Title: TG 20:4_33:1

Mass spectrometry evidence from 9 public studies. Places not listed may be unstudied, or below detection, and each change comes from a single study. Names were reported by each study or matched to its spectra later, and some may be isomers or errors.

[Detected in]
  blood plasma (Homo sapiens)	3 studies
  blood serum (Homo sapiens)	1 study
  umbilical cord blood plasma (Homo sapiens)	1 study
  MCF-7 cells (Homo sapiens)	1 study
  T-47D cells (Homo sapiens)	1 study
  A549 cells (Homo sapiens)	1 study
  bone marrow-derived macrophages (Mus musculus)	1 study
  liver (Mus musculus)	1 study

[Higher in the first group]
  TLR2 ligand (48 h) vs no ligand, both preloaded with acetylated LDL — bone marrow-derived macrophages from male C57BL/6J mice — 1.7x (n=4)
  TLR3 ligand (48 h) vs no ligand, both preloaded with acetylated LDL — bone marrow-derived macrophages from male C57BL/6J mice — 4.7x (n=4)
  TLR4 ligand (48 h) vs no ligand, both preloaded with acetylated LDL — bone marrow-derived macrophages from male C57BL/6J mice — 5.7x (n=4)
  TLR7 ligand (48 h) vs no ligand, both preloaded with acetylated LDL — bone marrow-derived macrophages from male C57BL/6J mice — 6.3x (n=4)
  TLR9 ligand (48 h) vs no ligand, both preloaded with acetylated LDL — bone marrow-derived macrophages from male C57BL/6J mice — 1.7x (n=4)
  TLR3 ligand (48 h) vs untreated — bone marrow-derived macrophages differentiated in culture from C57BL/6J mice — 41x (n=4)
  TLR4 ligand (48 h) vs untreated — bone marrow-derived macrophages differentiated in culture from C57BL/6J mice — 14x (n=4)
  TLR7 ligand (48 h) vs untreated — bone marrow-derived macrophages differentiated in culture from C57BL/6J mice — 5.5x (n=4)
  TLR9 ligand (48 h) vs untreated — bone marrow-derived macrophages differentiated in culture from C57BL/6J mice — 2.4x (n=4)
  interferon-gamma vs untreated, in IFNAR knockout cells — bone marrow-derived macrophages from C57BL/6J mice, IFNAR knockout — 1.8x (n=4)
  TLR3 ligand vs untreated, in IFNAR knockout cells — bone marrow-derived macrophages from C57BL/6J mice, IFNAR knockout — 1.5x (n=4)
  TLR4 ligand plus interferon-gamma vs untreated, in IFNAR knockout cells — bone marrow-derived macrophages from C57BL/6J mice, IFNAR knockout — 23x (n=4)
  giredestrant (1 nM, 7 days) vs DMSO — human MCF-7 breast cancer cells — 3.3x (n=4)
  palbociclib (200 nM, 7 days) vs DMSO — human MCF-7 breast cancer cells — 1.7x (n=4)
  giredestrant plus palbociclib (7 days) vs DMSO — human MCF-7 breast cancer cells — 7.9x (n=4)
  giredestrant (1 nM, 7 days) vs DMSO — human T-47D breast cancer cells — 2.1x (n=4)
  palbociclib (200 nM, 7 days) vs DMSO — human T-47D breast cancer cells — 1.7x (n=4)
  giredestrant plus palbociclib (7 days) vs DMSO — human T-47D breast cancer cells — 2.1x (n=4)